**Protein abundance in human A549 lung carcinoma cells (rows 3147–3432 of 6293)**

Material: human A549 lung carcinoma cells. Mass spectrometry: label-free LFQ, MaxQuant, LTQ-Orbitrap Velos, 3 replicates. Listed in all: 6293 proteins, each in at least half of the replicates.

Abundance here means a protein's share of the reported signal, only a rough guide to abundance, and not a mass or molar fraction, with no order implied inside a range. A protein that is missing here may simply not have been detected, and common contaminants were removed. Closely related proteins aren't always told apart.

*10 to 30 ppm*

| gene name | accession | protein |
| --- | --- | --- |
| AAGAB | Q6PD74 | Alpha- and gamma-adaptin-binding protein p34 |
| ABCB10 | Q9NRK6 | ATP-binding cassette sub-family B member 10, mitochondrial |
| ABCF3 | Q9NUQ8 | ATP-binding cassette sub-family F member 3 |
| ABHD11 | Q8NFV4 | sn-1-specific diacylglycerol lipase ABHD11 |
| AFAP1 | Q8N556 | Actin filament-associated protein 1 |
| AFG2A | Q8NB90 | ATPase family gene 2 protein homolog A |
| AK6 | Q9Y3D8 | Adenylate kinase isoenzyme 6 |
| ANTXR1 | Q9H6X2 | Anthrax toxin receptor 1 |
| APOOL | Q6UXV4 | MICOS complex subunit MIC27 |
| APPBP2 | Q92624 | Amyloid protein-binding protein 2 |
| ARFGAP1 | Q8N6T3 | ADP-ribosylation factor GTPase-activating protein 1 |
| ARID4B | Q4LE39 | AT-rich interactive domain-containing protein 4B |
| ARMH3 | Q5T2E6 | Armadillo-like helical domain-containing protein 3 |
| ARSL | P51690 | Arylsulfatase L |
| ASAP1 | Q9ULH1 | Arf-GAP with SH3 domain, ANK repeat and PH domain-containing protein 1 |
| ASMTL | O95671 | Probable bifunctional dTTP/UTP pyrophosphatase/methyltransferase protein |
| ATG5 | Q9H1Y0 | Autophagy protein 5 |
| ATG9A | Q7Z3C6 | Autophagy-related protein 9A |
| ATP11C | Q8NB49 | Phospholipid-transporting ATPase IG |
| ATP6V1G1 | O75348 | V-type proton ATPase subunit G 1 |
| AXL | P30530 | Tyrosine-protein kinase receptor UFO |
| BAD | Q92934 | Bcl2-associated agonist of cell death |
| BCAM | P50895 | Basal cell adhesion molecule |
| BET1 | O15155 | BET1 homolog |
| BRK1 | Q8WUW1 | Protein BRICK1 |
| C7orf28A | Q7L8P3 | UPF0550 protein C7orf28 |
| CAMK2D | Q13557 | Calcium/calmodulin-dependent protein kinase type II subunit delta |
| CANT1 | Q8WVQ1 | Soluble calcium-activated nucleotidase 1 |
| CARHSP1 | Q9Y2V2 | Calcium-regulated heat-stable protein 1 |
| CCNH | P51946 | Cyclin-H |
| CDC27 | P30260 | Cell division cycle protein 27 homolog |
| CDH2 | P19022 | Cadherin-2 |
| CDK4 | P11802 | Cyclin-dependent kinase 4 |
| CDK7 | P50613 | Cyclin-dependent kinase 7 |
| CDR2L | Q86X02 | Cerebellar degeneration-related protein 2-like |
| CDS2 | O95674 | Phosphatidate cytidylyltransferase 2 |
| CEP55 | Q53EZ4 | Centrosomal protein of 55 kDa |
| CEP97 | Q8IW35 | Centrosomal protein of 97 kDa |
| CFAP20 | Q9Y6A4 | Cilia- and flagella-associated protein 20 |
| CHD2 | O14647 | Chromodomain-helicase-DNA-binding protein 2 |
| CHMP3 | Q9Y3E7 | Charged multivesicular body protein 3 |
| CHMP6 | Q96FZ7 | Charged multivesicular body protein 6 |
| CHMP7 | Q8WUX9 | Charged multivesicular body protein 7 |
| CLK4 | Q9HAZ1 | Dual specificity protein kinase CLK4 |
| CLMN | Q96JQ2 | Calmin |
| CLP1 | Q92989 | Polyribonucleotide 5'-hydroxyl-kinase Clp1 |
| CLPP | Q16740 | ATP-dependent Clp protease proteolytic subunit, mitochondrial |
| CMBL | Q96DG6 | Carboxymethylenebutenolidase homolog |
| CNOT7 | Q9UIV1 | CCR4-NOT transcription complex subunit 7 |
| COA6 | Q5JTJ3 | Cytochrome c oxidase assembly factor 6 homolog |
| COG6 | Q9Y2V7 | Conserved oligomeric Golgi complex subunit 6 |
| COMMD8 | Q9NX08 | COMM domain-containing protein 8 |
| COQ8B | Q96D53 | Atypical kinase COQ8B, mitochondrial |
| COX14 | Q96I36 | Cytochrome c oxidase assembly protein COX14 |
| COX15 | Q7KZN9 | Heme A synthase COX15 |
| COX7C | P15954 | Cytochrome c oxidase subunit 7C, mitochondrial |
| CPT2 | P23786 | Carnitine O-palmitoyltransferase 2, mitochondrial |
| CSNK1D | P48730 | Casein kinase I isoform delta |
| CUL5 | Q93034 | Cullin-5 |
| DCAF7 | P61962 | DDB1- and CUL4-associated factor 7 |
| DDX28 | Q9NUL7 | Probable ATP-dependent RNA helicase DDX28 |
| DENND4C | Q5VZ89 | DENN domain-containing protein 4C |
| DGAT1 | O75907 | Diacylglycerol O-acyltransferase 1 |
| DHX32 | Q7L7V1 | Putative pre-mRNA-splicing factor ATP-dependent RNA helicase DHX32 |
| DLGAP4 | Q9Y2H0 | Disks large-associated protein 4 |
| DNASE2 | O00115 | Deoxyribonuclease-2-alpha |
| DNPH1 | O43598 | 5-hydroxymethyl-dUMP N-hydrolase |
| DOCK1 | Q14185 | Dedicator of cytokinesis protein 1 |
| DOCK10 | Q96BY6 | Dedicator of cytokinesis protein 10 |
| DUSP3 | P51452 | Dual specificity protein phosphatase 3 |
| ECE1 | P42892 | Endothelin-converting enzyme 1 |
| EEF2K | O00418 | Eukaryotic elongation factor 2 kinase |
| EIF2B5 | Q13144 | Translation initiation factor eIF2B subunit epsilon |
| EML3 | Q32P44 | Echinoderm microtubule-associated protein-like 3 |
| ENOPH1 | Q9UHY7 | Enolase-phosphatase E1 |
| EPDR1 | Q9UM22 | Mammalian ependymin-related protein 1 |
| EPS8 | Q12929 | Epidermal growth factor receptor kinase substrate 8 |
| ERI1 | Q8IV48 | 3'-5' exoribonuclease 1 |
| EXOC1 | Q9NV70 | Exocyst complex component 1 |
| EXOC2 | Q96KP1 | Exocyst complex component 2 |
| EXOSC1 | Q9Y3B2 | Exosome complex component CSL4 |
| EXOSC4 | Q9NPD3 | Exosome complex component RRP41 |
| EXT2 | Q93063 | Exostosin-2 |
| FBXO22 | Q8NEZ5 | F-box only protein 22 |
| FHL1 | Q13642 | Four and a half LIM domains protein 1 |
| FN1 | P02751 | Fibronectin |
| FOXK1 | P85037 | Forkhead box protein K1 |
| FRMD8 | Q9BZ67 | FERM domain-containing protein 8 |
| GALK1 | P51570 | Galactokinase |
| GALM | Q96C23 | Galactose mutarotase |
| GFM2 | Q969S9 | Ribosome-releasing factor 2, mitochondrial |
| GIGYF1 | O75420 | GRB10-interacting GYF protein 1 |
| GLTP | Q9NZD2 | Glycolipid transfer protein |
| GOLGA7 | Q7Z5G4 | Golgin subfamily A member 7 |
| GOLIM4 | O00461 | Golgi integral membrane protein 4 |
| GOLPH3 | Q9H4A6 | Golgi phosphoprotein 3 |
| GPATCH4 | Q5T3I0 | G patch domain-containing protein 4 |
| GPHN | Q9NQX3 | Gephyrin |
| GTF3C2 | Q8WUA4 | General transcription factor 3C polypeptide 2 |
| GTPBP10 | A4D1E9 | GTP-binding protein 10 |
| H1-3 | P16402 | Histone H1.3 |
| HACD2 | Q6Y1H2 | Very-long-chain (3R)-3-hydroxyacyl-CoA dehydratase 2 |
| HDDC2 | Q7Z4H3 | 5'-deoxynucleotidase HDDC2 |
| HDHD3 | Q9BSH5 | Haloacid dehalogenase-like hydrolase domain-containing protein 3 |
| HEATR6 | Q6AI08 | HEAT repeat-containing protein 6 |
| HERC1 | Q15751 | Probable E3 ubiquitin-protein ligase HERC1 |
| HMG20A | Q9NP66 | High mobility group protein 20A |
| HMGN2 | P05204 | Non-histone chromosomal protein HMG-17 |
| HPF1 | Q9NWY4 | Histone PARylation factor 1 |
| HS2ST1 | Q7LGA3 | Heparan sulfate 2-O-sulfotransferase 1 |
| HZGJ | Q86YQ0 | Dynein axonemal assembly factor 10 |
| IFIT5 | Q13325 | Interferon-induced protein with tetratricopeptide repeats 5 |
| IFRD2 | Q12894 | Interferon-related developmental regulator 2 |
| IFT27 | Q9BW83 | Intraflagellar transport protein 27 homolog |
| IMP3 | Q9NV31 | U3 small nucleolar ribonucleoprotein protein IMP3 |
| INA | Q16352 | Alpha-internexin |
| INPP4B | O15327 | Inositol polyphosphate 4-phosphatase type II |
| INPPL1 | O15357 | Phosphatidylinositol 3,4,5-trisphosphate 5-phosphatase 2 |
| IQSEC2 | Q5JU85 | IQ motif and SEC7 domain-containing protein 2 |
| IRAG2 | Q12912 | Inositol 1,4,5-triphosphate receptor associated 2 |
| IRF2BP2 | Q7Z5L9 | Interferon regulatory factor 2-binding protein 2 |
| IRF3 | Q14653 | Interferon regulatory factor 3 |
| KAT7 | O95251 | Histone acetyltransferase KAT7 |
| KAT8 | Q9H7Z6 | Histone acetyltransferase KAT8 |
| KIDINS220 | Q9ULH0 | Kinase D-interacting substrate of 220 kDa |
| KIF15 | Q9NS87 | Kinesin-like protein KIF15 |
| KIF3A | Q9Y496 | Kinesin-like protein KIF3A |
| LENG8 | Q96PV6 | Leukocyte receptor cluster member 8 |
| LIMD1 | Q9UGP4 | LIM domain-containing protein 1 |
| LMF2 | Q9BU23 | Lipase maturation factor 2 |
| LRRFIP2 | Q9Y608 | Leucine-rich repeat flightless-interacting protein 2 |
| MCAT | Q8IVS2 | Malonyl-CoA-acyl carrier protein transacylase, mitochondrial |
| MED14 | O60244 | Mediator of RNA polymerase II transcription subunit 14 |
| MFAP1 | P55081 | Microfibrillar-associated protein 1 |
| MFN1 | Q8IWA4 | Mitofusin-1 |
| MIDEAS | Q6PJG2 | Mitotic deacetylase-associated SANT domain protein |
| MMAB | Q96EY8 | Corrinoid adenosyltransferase MMAB |
| MME | P08473 | Neprilysin |
| MORC3 | Q14149 | MORC family CW-type zinc finger protein 3 |
| MRPL20 | Q9BYC9 | Large ribosomal subunit protein bL20m |
| MRPL58 | Q14197 | Large ribosomal subunit protein mL62 |
| MRPL9 | Q9BYD2 | Large ribosomal subunit protein bL9m |
| MRPS10 | P82664 | Small ribosomal subunit protein uS10m |
| MRPS14 | O60783 | Small ribosomal subunit protein uS14m |
| MRPS16 | Q9Y3D3 | Small ribosomal subunit protein bS16m |
| MRPS2 | Q9Y399 | Small ribosomal subunit protein uS2m |
| MRPS26 | Q9BYN8 | Small ribosomal subunit protein mS26 |
| MT2A | P02795 | Metallothionein-2 |
| MTERF3 | Q96E29 | Transcription termination factor 3, mitochondrial |
| MVK | Q03426 | Mevalonate kinase |
| MYCBP2 | O75592 | E3 ubiquitin-protein ligase MYCBP2 |
| MYO9B | Q13459 | Unconventional myosin-IXb |
| NCAPG2 | Q86XI2 | Condensin-2 complex subunit G2 |
| NDUFAF4 | Q9P032 | NADH dehydrogenase [ubiquinone] 1 alpha subcomplex assembly factor 4 |
| NDUFB7 | P17568 | NADH dehydrogenase [ubiquinone] 1 beta subcomplex subunit 7 |
| NDUFS7 | O75251 | NADH dehydrogenase [ubiquinone] iron-sulfur protein 7, mitochondrial |
| NELFCD | Q8IXH7 | Negative elongation factor C/D |
| NF1 | P21359 | Neurofibromin |
| NFU1 | Q9UMS0 | NFU1 iron-sulfur cluster scaffold homolog, mitochondrial |
| NGLY1 | Q96IV0 | Peptide-N(4)-(N-acetyl-beta-glucosaminyl)asparagine amidase |
| NIF3L1 | Q9GZT8 | NIF3-like protein 1 |
| NME4 | O00746 | Nucleoside diphosphate kinase, mitochondrial |
| NOP9 | Q86U38 | Nucleolar protein 9 |
| NR3C1 | P04150 | Glucocorticoid receptor |
| NRAS | P01111 | GTPase NRas |
| NSMCE3 | Q96MG7 | Non-structural maintenance of chromosomes element 3 homolog |
| NT5DC3 | Q86UY8 | 5'-nucleotidase domain-containing protein 3 |
| NUCKS1 | Q9H1E3 | Nuclear ubiquitous casein and cyclin-dependent kinase substrate 1 |
| NUDT1 | P36639 | Oxidized purine nucleoside triphosphate hydrolase |
| NUDT9 | Q9BW91 | ADP-ribose pyrophosphatase, mitochondrial |
| NUP58 | Q9BVL2 | Nucleoporin p58/p45 |
| ORC2 | Q13416 | Origin recognition complex subunit 2 |
| OSBPL11 | Q9BXB4 | Oxysterol-binding protein-related protein 11 |
| OTULIN | Q96BN8 | Ubiquitin thioesterase otulin |
| PEX14 | O75381 | Peroxisomal membrane protein PEX14 |
| PEX5 | P50542 | Peroxisomal targeting signal 1 receptor |
| PFKFB3 | Q16875 | 6-phosphofructo-2-kinase/fructose-2,6-bisphosphatase 3 |
| PHKG2 | P15735 | Phosphorylase b kinase gamma catalytic chain, liver/testis isoform |
| PI4KA | P42356 | Phosphatidylinositol 4-kinase alpha |
| PIP4K2B | P78356 | Phosphatidylinositol 5-phosphate 4-kinase type-2 beta |
| PKN1 | Q16512 | Serine/threonine-protein kinase N1 |
| PLBD2 | Q8NHP8 | Putative phospholipase B-like 2 |
| PLCB3 | Q01970 | 1-phosphatidylinositol 4,5-bisphosphate phosphodiesterase beta-3 |
| POF1B | Q8WVV4 | Protein POF1B |
| POLDIP3 | Q9BY77 | Polymerase delta-interacting protein 3 |
| POLR1F | Q3B726 | DNA-directed RNA polymerase I subunit RPA43 |
| POLR2E | P19388 | DNA-directed RNA polymerases I, II, and III subunit RPABC1 |
| POLR2I | P36954 | DNA-directed RNA polymerase II subunit RPB9 |
| POLR3D | P05423 | DNA-directed RNA polymerase III subunit RPC4 |
| PPIG | Q13427 | Peptidyl-prolyl cis-trans isomerase G |
| PPOX | P50336 | Protoporphyrinogen oxidase |
| PPP1R10 | Q96QC0 | Serine/threonine-protein phosphatase 1 regulatory subunit 10 |
| PPP1R14B | Q96C90 | Protein phosphatase 1 regulatory subunit 14B |
| PPP1R9A | Q9ULJ8 | Neurabin-1 |
| PRKD1 | Q15139 | Serine/threonine-protein kinase D1 |
| PRNP | P04156 | Major prion protein |
| PSME3IP1 | Q9GZU8 | PSME3-interacting protein |
| PTGS2 | P35354 | Prostaglandin G/H synthase 2 |
| PTPN6 | P29350 | Tyrosine-protein phosphatase non-receptor type 6 |
| PTPN9 | P43378 | Tyrosine-protein phosphatase non-receptor type 9 |
| PYCR3 | Q53H96 | Pyrroline-5-carboxylate reductase 3 |
| RAB12 | Q6IQ22 | Ras-related protein Rab-12 |
| RABGGTB | P53611 | Geranylgeranyl transferase type-2 subunit beta |
| RANBP6 | O60518 | Ran-binding protein 6 |
| RANBP9 | Q96S59 | Ran-binding protein 9 |
| RBM6 | P78332 | RNA-binding protein 6 |
| RER1 | O15258 | Protein RER1 |
| RHOT1 | Q8IXI2 | Mitochondrial Rho GTPase 1 |
| RIOK2 | Q9BVS4 | Serine/threonine-protein kinase RIO2 |
| ROCK1 | Q13464 | Rho-associated protein kinase 1 |
| RPP14 | O95059 | Ribonuclease P protein subunit p14 |
| RPRD1B | Q9NQG5 | Regulation of nuclear pre-mRNA domain-containing protein 1B |
| RPS6KA1 | Q15418 | Ribosomal protein S6 kinase alpha-1 |
| RSBN1L | Q6PCB5 | Lysine-specific demethylase RSBN1L |
| RSL24D1 | Q9UHA3 | Probable ribosome biogenesis protein RLP24 |
| SAP18 | O00422 | Histone deacetylase complex subunit SAP18 |
| SCAF8 | Q9UPN6 | SR-related and CTD-associated factor 8 |
| SCLY | Q96I15 | Selenocysteine lyase |
| SDHC | Q99643 | Succinate dehydrogenase cytochrome b560 subunit, mitochondrial |
| SEC22B | O75396 | Vesicle-trafficking protein SEC22b |
| SELENOF | O60613 | Selenoprotein F |
| SEPTIN8 | Q92599 | Septin-8 |
| SERPINB8 | P50452 | Serpin B8 |
| SFSWAP | Q12872 | Splicing factor, suppressor of white-apricot homolog |
| SFXN4 | Q6P4A7 | Sideroflexin-4 |
| SH3GLB2 | Q9NR46 | Endophilin-B2 |
| SLC12A4 | Q9UP95 | Solute carrier family 12 member 4 |
| SLC29A1 | Q99808 | Equilibrative nucleoside transporter 1 |
| SMARCA2 | P51531 | SWI/SNF-related matrix-associated actin-dependent regulator of chromatin subfamily A member 2 |
| SNTB2 | Q13425 | Beta-2-syntrophin |
| SNUPN | O95149 | Snurportin-1 |
| SORBS3 | O60504 | Vinexin |
| SP100 | P23497 | Nuclear autoantigen Sp-100 |
| SPAG5 | Q96R06 | Sperm-associated antigen 5 |
| SPATS2 | Q86XZ4 | Spermatogenesis-associated serine-rich protein 2 |
| SPC24 | Q8NBT2 | Kinetochore protein Spc24 |
| SPINT2 | O43291 | Kunitz-type protease inhibitor 2 |
| SPOUT1 | Q5T280 | 28S rRNA (uridine-N(3))-methyltransferase |
| SQLE | Q14534 | Squalene monooxygenase |
| ST7 | Q9NRC1 | Suppressor of tumorigenicity 7 protein |
| STAU2 | Q9NUL3 | Double-stranded RNA-binding protein Staufen homolog 2 |
| STK10 | O94804 | Serine/threonine-protein kinase 10 |
| SUGP1 | Q8IWZ8 | SURP and G-patch domain-containing protein 1 |
| SULT1C2 | O00338 | Sulfotransferase 1C2 |
| SVIL | O95425 | Supervillin |
| SYNRG | Q9UMZ2 | Synergin gamma |
| TAOK1 | Q7L7X3 | Serine/threonine-protein kinase TAO1 |
| TAOK3 | Q9H2K8 | Serine/threonine-protein kinase TAO3 |
| TAP2 | Q03519 | Antigen peptide transporter 2 |
| TAPBP | O15533 | Tapasin |
| TBC1D24 | Q9ULP9 | TBC1 domain family member 24 |
| TBC1D5 | Q92609 | TBC1 domain family member 5 |
| TCP11L1 | Q9NUJ3 | T-complex protein 11-like protein 1 |
| TIMM10B | Q9Y5J6 | Mitochondrial import inner membrane translocase subunit Tim10 B |
| TIMM29 | Q9BSF4 | Mitochondrial import inner membrane translocase subunit Tim29 |
| TLE3 | Q04726 | Transducin-like enhancer protein 3 |
| TMEM205 | Q6UW68 | Transmembrane protein 205 |
| TMEM209 | Q96SK2 | Transmembrane protein 209 |
| TMEM87B | Q96K49 | Transmembrane protein 87B |
| TOM1L1 | O75674 | TOM1-like protein 1 |
| TOR1A | O14656 | Torsin-1A |
| TOR3A | Q9H497 | Torsin-3A |
| TRIM26 | Q12899 | Tripartite motif-containing protein 26 |
| TRIM32 | Q13049 | E3 ubiquitin-protein ligase TRIM32 |
| TSC2 | P49815 | Tuberin |
| TSPAN14 | Q8NG11 | Tetraspanin-14 |
| TTC4 | O95801 | Tetratricopeptide repeat protein 4 |
| TXNDC9 | O14530 | Thioredoxin domain-containing protein 9 |
| UBFD1 | O14562 | Ubiquitin domain-containing protein UBFD1 |
| UNC13D | Q70J99 | Protein unc-13 homolog D |
| UNG | P13051 | Uracil-DNA glycosylase |
| UNK | Q9C0B0 | RING finger protein unkempt homolog |
| UTP11 | Q9Y3A2 | Probable U3 small nucleolar RNA-associated protein 11 |
| VPS52 | Q8N1B4 | Vacuolar protein sorting-associated protein 52 homolog |
| VPS53 | Q5VIR6 | Vacuolar protein sorting-associated protein 53 homolog |
| VRK2 | Q86Y07 | Serine/threonine-protein kinase VRK2 |
| VWA8 | A3KMH1 | von Willebrand factor A domain-containing protein 8 |
| WDR74 | Q6RFH5 | WD repeat-containing protein 74 |
| WTAP | Q15007 | Pre-mRNA-splicing regulator WTAP |
| XPC | Q01831 | DNA repair protein complementing XP-C cells |
| YAP1 | P46937 | Transcriptional coactivator YAP1 |
| YES1 | P07947 | Tyrosine-protein kinase Yes |
| YIF1A | O95070 | Protein YIF1A |
| YIF1B | Q5BJH7 | Protein YIF1B |
| ZDHHC5 | Q9C0B5 | Palmitoyltransferase ZDHHC5 |
| ZNF280C | Q8ND82 | Zinc finger protein 280C |